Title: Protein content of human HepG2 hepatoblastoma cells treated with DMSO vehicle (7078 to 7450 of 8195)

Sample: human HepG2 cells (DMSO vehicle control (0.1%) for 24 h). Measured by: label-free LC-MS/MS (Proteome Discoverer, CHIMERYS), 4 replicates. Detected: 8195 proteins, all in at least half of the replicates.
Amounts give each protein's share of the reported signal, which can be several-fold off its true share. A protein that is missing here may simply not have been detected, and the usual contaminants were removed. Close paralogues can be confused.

rank,gene,amount (ppm),found in
7078,CDC25C,1.3,4/4
7079,MED11,1.3,4/4
7080,FBH1,1.3,4/4
7081,MAST2,1.3,4/4
7082,CEP76,1.3,4/4
7083,SP2,1.3,4/4
7084,IPO13,1.3,4/4
7085,ELP5,1.3,4/4
7086,KDM8,1.3,4/4
7087,ADCK2,1.3,4/4
7088,GNB4,1.3,4/4
7089,ARMC9,1.3,4/4
7090,DNAAF2,1.3,4/4
7091,USP26,1.3,4/4
7092,TRMT13,1.3,4/4
7093,SSNA1,1.3,4/4
7094,ANKRD16,1.3,4/4
7095,FERRY3,1.3,4/4
7096,CHADL,1.3,4/4
7097,HOMEZ,1.3,4/4
7098,BLOC1S4,1.3,4/4
7099,RLIG1,1.3,4/4
7100,FAM83G,1.3,4/4
7101,TCF12,1.3,4/4
7102,FRMD4A,1.3,3/4
7103,TUBG2,1.3,4/4
7104,POMP,1.3,4/4
7105,SUPT3H,1.3,4/4
7106,RAP1GAP,1.3,4/4
7107,ZSCAN25,1.3,4/4
7108,CDK11A,1.3,4/4
7109,SLC22A23,1.3,4/4
7110,STK38L,1.3,4/4
7111,COL4A1,1.3,4/4
7112,COL6A2,1.3,4/4
7113,WDFY3,1.3,4/4
7114,USP12,1.3,4/4
7115,RNASE4,1.3,4/4
7116,ARL13B,1.3,4/4
7117,MED10,1.2,4/4
7118,MVB12A,1.2,4/4
7119,TATDN2,1.2,4/4
7120,PHF20,1.2,4/4
7121,CCP110,1.2,4/4
7122,SUV39H2,1.2,4/4
7123,ABTB2,1.2,4/4
7124,GPR108,1.2,3/4
7125,NFKBIA,1.2,4/4
7126,TLCD1,1.2,3/4
7127,FRMD3,1.2,4/4
7128,HDAC8,1.2,4/4
7129,GMEB1,1.2,4/4
7130,CENATAC,1.2,4/4
7131,GALNT7,1.2,4/4
7132,PIGB,1.2,4/4
7133,KDM4A,1.2,4/4
7134,PITPNM2,1.2,4/4
7135,ATRIP,1.2,4/4
7136,MAFF,1.2,4/4
7137,NCS1,1.2,4/4
7138,TYW3,1.2,4/4
7139,DVL3,1.2,4/4
7140,PHF12,1.2,4/4
7141,ANKH,1.2,4/4
7142,USP30,1.2,4/4
7143,GIGYF1,1.2,4/4
7144,ZHX1,1.2,4/4
7145,RGPD8,1.2,4/4
7146,RALGPS2,1.2,4/4
7147,NAB2,1.2,4/4
7148,RBM18,1.2,4/4
7149,GGT7,1.2,4/4
7150,UBTD2,1.2,4/4
7151,PDRG1,1.2,4/4
7152,RTKN2,1.2,4/4
7153,TAFAZZIN,1.2,4/4
7154,MSRA,1.2,4/4
7155,ATP13A2,1.2,4/4
7156,ZFAND6,1.2,4/4
7157,MELK,1.2,4/4
7158,PARP10,1.2,4/4
7159,AMMECR1L,1.1,4/4
7160,PLEKHJ1,1.1,4/4
7161,TNFRSF1A,1.1,4/4
7162,CYB5R4,1.1,4/4
7163,RUNX1,1.1,4/4
7164,SIDT2,1.1,4/4
7165,ZNF629,1.1,4/4
7166,WDR7,1.1,4/4
7167,PROCR,1.1,4/4
7168,ACOT11,1.1,4/4
7169,PLCL2,1.1,4/4
7170,BCL7A,1.1,4/4
7171,ZFP64,1.1,4/4
7172,SP140L,1.1,4/4
7173,PSEN2,1.1,4/4
7174,HSPA2,1.1,4/4
7175,KLHL22,1.1,4/4
7176,SLC29A3,1.1,4/4
7177,ZBTB14,1.1,4/4
7178,SKA1,1.1,4/4
7179,FSTL1,1.1,4/4
7180,RAD54L,1.1,4/4
7181,MED7,1.1,4/4
7182,MACIR,1.1,4/4
7183,BRF1,1.1,4/4
7184,TIMP2,1.1,4/4
7185,GORAB,1.1,4/4
7186,TRPM4,1.1,4/4
7187,ZNF121,1.1,4/4
7188,KLHL9,1.1,4/4
7189,SLX4IP,1.1,4/4
7190,PYROXD1,1.1,4/4
7191,TAF8,1.1,4/4
7192,PLEKHB1,1.1,4/4
7193,OXLD1,1.1,4/4
7194,PPFIA3,1.1,4/4
7195,RAB6B,1.1,4/4
7196,TMA7,1.1,4/4
7197,TAPBPL,1.1,4/4
7198,KCTD2,1.1,4/4
7199,LIN37,1.1,4/4
7200,ANXA9,1.1,4/4
7201,ZNF114,1.1,4/4
7202,UBE2J2,1.1,4/4
7203,ZNF330,1.1,4/4
7204,WWC2,1.1,4/4
7205,DDHD1,1.1,4/4
7206,CELSR3,1.1,4/4
7207,CRTC1,1.1,4/4
7208,ZFPM1,1.1,4/4
7209,CCDC117,1.1,4/4
7210,HOXC5,1.1,4/4
7211,TANK,1.1,4/4
7212,TTC31,1.1,4/4
7213,PABPC1L,1.1,4/4
7214,AP1AR,1.1,4/4
7215,PANX1,1.1,4/4
7216,NAALADL1,1.1,4/4
7217,UCK1,1.1,4/4
7218,UBTD1,1.1,4/4
7219,RNF216,1.1,4/4
7220,TMEM9B,1,3/4
7221,PIPSL,1,3/4
7222,RABIF,1,4/4
7223,CHTF8,1,4/4
7224,PTER,1,4/4
7225,POLR2J,1,4/4
7226,TSC1,1,4/4
7227,DCAF4,1,4/4
7228,MB21D2,1,3/4
7229,ZFP36L1,1,3/4
7230,MTHFR,1,4/4
7231,RUNX2,1,4/4
7232,Mgu,1,4/4
7233,RNF111,1,4/4
7234,IFT56,1,4/4
7235,ATP23,1,4/4
7236,NAT1,1,4/4
7237,CELSR2,1,4/4
7238,RC3H1,1,4/4
7239,ALKBH8,1,4/4
7240,PAN3,1,4/4
7241,FOXJ3,1,4/4
7242,ANKRD54,1,3/4
7243,ZNF8,1,4/4
7244,CYP1A1,1,4/4
7245,DTWD1,1,4/4
7246,JUN,1,4/4
7247,APOBEC3F,1,4/4
7248,GATA4,1,4/4
7249,CLEC3B,1,4/4
7250,LYSMD3,1,4/4
7251,MID1IP1,1,4/4
7252,ACBD6,1,4/4
7253,BRK1,1,4/4
7254,TNS2,1,4/4
7255,SIRT2,1,4/4
7256,LGALS2,1,4/4
7257,ZNF407,1,4/4
7258,CTSV,1,4/4
7259,MBNL3,1,2/4
7260,FAM107B,1,4/4
7261,TMTC4,1,4/4
7262,SEMA4D,1,4/4
7263,ZNF646,1,4/4
7264,FURIN,1,4/4
7265,RGL2,1,4/4
7266,SH3TC1,1,4/4
7267,LIPT2,1,4/4
7268,PIAS2,1,4/4
7269,IFT81,1,4/4
7270,SZRD1,1,4/4
7271,WWP1,0.99,4/4
7272,TMEM53,0.99,4/4
7273,CENPS,0.99,4/4
7274,TMEM242,0.99,4/4
7275,VPS26C,0.99,4/4
7276,RASSF7,0.99,4/4
7277,FAH,0.99,4/4
7278,CACNA2D1,0.98,3/4
7279,EXOC3L4,0.98,4/4
7280,SYTL4,0.98,2/4
7281,ARMCX5,0.98,4/4
7282,ATXN7L3,0.98,4/4
7283,PNPLA8,0.98,4/4
7284,FASTK,0.98,4/4
7285,POLL,0.98,4/4
7286,PTPRD,0.97,4/4
7287,TLR3,0.97,4/4
7288,BLOC1S6,0.97,4/4
7289,SIMC1,0.97,4/4
7290,ARHGEF26,0.96,4/4
7291,TMEM248,0.96,4/4
7292,SPICE1,0.96,4/4
7293,SLC27A3,0.96,4/4
7294,SNAPC4,0.96,4/4
7295,RFLNB,0.96,4/4
7296,DPP8,0.96,4/4
7297,CNTNAP3,0.96,4/4
7298,CEP170B,0.96,4/4
7299,STAP2,0.96,4/4
7300,LMBRD2,0.95,4/4
7301,RNF34,0.95,4/4
7302,HGSNAT,0.95,4/4
7303,SERPINA4,0.95,4/4
7304,FOXP1,0.95,4/4
7305,TBC1D7,0.95,4/4
7306,WDSUB1,0.95,4/4
7307,ODF2,0.95,4/4
7308,S100PBP,0.94,4/4
7309,TMEM179B,0.94,4/4
7310,CENPO,0.94,4/4
7311,HDAC4,0.94,4/4
7312,C9orf40,0.94,4/4
7313,COPRS,0.94,4/4
7314,PRR5,0.94,4/4
7315,BTN3A3,0.94,3/4
7316,FADD,0.94,4/4
7317,SPATA33,0.93,4/4
7318,SMUG1,0.93,4/4
7319,CD302,0.93,4/4
7320,NAPB,0.93,4/4
7321,ABHD13,0.93,4/4
7322,NKIRAS1,0.92,4/4
7323,ALKBH4,0.92,4/4
7324,REXO1,0.92,4/4
7325,TSPAN13,0.92,4/4
7326,SETD1B,0.92,4/4
7327,OPTN,0.92,4/4
7328,SUFU,0.92,4/4
7329,ZNF556,0.91,4/4
7330,MIER2,0.91,4/4
7331,L3MBTL3,0.91,4/4
7332,DCUN1D4,0.91,4/4
7333,PPM1K,0.91,4/4
7334,STC1,0.91,4/4
7335,GGNBP2,0.91,4/4
7336,ATG2A,0.91,4/4
7337,WDR73,0.91,4/4
7338,ANTKMT,0.9,4/4
7339,PITPNM1,0.9,4/4
7340,SLF1,0.9,4/4
7341,TCEAL4,0.9,4/4
7342,ITPRIPL2,0.89,3/4
7343,SPPL2B,0.89,4/4
7344,SGMS1,0.89,4/4
7345,CEP55,0.89,3/4
7346,TIPIN,0.89,4/4
7347,PPP1R16A,0.89,4/4
7348,WDR45,0.89,4/4
7349,KRIT1,0.88,4/4
7350,PDIA2,0.88,4/4
7351,AZI2,0.88,4/4
7352,KCNAB2,0.88,4/4
7353,BPGM,0.87,4/4
7354,IFT20,0.87,4/4
7355,NCOA7,0.87,4/4
7356,ERCC8,0.87,4/4
7357,HDDC3,0.87,4/4
7358,CARD9,0.87,4/4
7359,VPS37C,0.87,4/4
7360,PLPP1,0.87,4/4
7361,JPH4,0.87,4/4
7362,MUS81,0.87,4/4
7363,NFE2L1,0.86,4/4
7364,ITGA10,0.86,4/4
7365,INPP4A,0.86,4/4
7366,PIK3R2,0.86,4/4
7367,MAPDA,0.86,4/4
7368,RUNX3,0.86,3/4
7369,SEC16B,0.86,4/4
7370,TNXB,0.86,4/4
7371,TIFA,0.85,3/4
7372,FAM76A,0.85,4/4
7373,ZNF799,0.85,4/4
7374,ZBTB44,0.85,4/4
7375,PREX1,0.85,3/4
7376,FAM120C,0.85,4/4
7377,RFWD3,0.85,4/4
7378,UBAP1,0.85,4/4
7379,WWC1,0.85,3/4
7380,CSNK1G2,0.85,4/4
7381,SHROOM3,0.85,4/4
7382,ZFAND3,0.85,4/4
7383,KYAT1,0.84,4/4
7384,TUBB4A,0.84,4/4
7385,STK32C,0.84,4/4
7386,LZTS3,0.84,4/4
7387,TBC1D22B,0.84,4/4
7388,ENTPD4,0.84,4/4
7389,SLC38A9,0.84,4/4
7390,HOMER2,0.84,4/4
7391,PKMYT1,0.84,4/4
7392,CEP78,0.83,4/4
7393,MMACHC,0.83,4/4
7394,ZMAT5,0.83,4/4
7395,KMT2E,0.83,4/4
7396,GPSM1,0.82,2/4
7397,PTPN13,0.82,3/4
7398,MRNIP,0.82,4/4
7399,CDK8,0.82,4/4
7400,N4BP2L2,0.82,4/4
7401,NR2F1,0.82,3/4
7402,DNAH9,0.82,3/4
7403,PLEKHM1,0.82,4/4
7404,LDB1,0.82,3/4
7405,ANAPC16,0.82,4/4
7406,TMEM37,0.82,4/4
7407,RBSN,0.82,4/4
7408,SATB2,0.82,4/4
7409,ZER1,0.81,4/4
7410,CETN3,0.81,4/4
7411,GON4L,0.81,4/4
7412,MPV17L2,0.81,4/4
7413,PRKD2,0.81,4/4
7414,PCYT1B,0.81,4/4
7415,HMG20B,0.81,4/4
7416,ADCY6,0.81,4/4
7417,WDR47,0.81,3/4
7418,RAB34,0.81,4/4
7419,BICRA,0.81,4/4
7420,RGS3,0.81,4/4
7421,LRIG2,0.8,4/4
7422,SSH1,0.8,4/4
7423,UPP1,0.8,3/4
7424,BAIAP2L2,0.8,3/4
7425,ZNF532,0.79,4/4
7426,CLMP,0.79,3/4
7427,MAFK,0.79,3/4
7428,ARHGAP19,0.78,4/4
7429,MAPKAPK3,0.78,2/4
7430,ZFTRAF1,0.78,4/4
7431,ZFYVE9,0.78,4/4
7432,METTL26,0.78,4/4
7433,ACTMAP,0.77,4/4
7434,CD99L2,0.77,4/4
7435,TSC22D1,0.77,4/4
7436,SCMH1,0.77,4/4
7437,CDK2AP1,0.77,4/4
7438,ARL5A,0.77,3/4
7439,TRAPPC13,0.77,4/4
7440,ID1,0.76,4/4
7441,CNOT6,0.76,4/4
7442,RMI2,0.76,3/4
7443,PTPRJ,0.76,4/4
7444,ZFAND5,0.76,4/4
7445,ABHD4,0.76,3/4
7446,DERPC,0.75,3/4
7447,C15orf40,0.75,4/4
7448,SHQ1,0.75,4/4
7449,C6orf47,0.75,4/4
7450,PHC1,0.75,4/4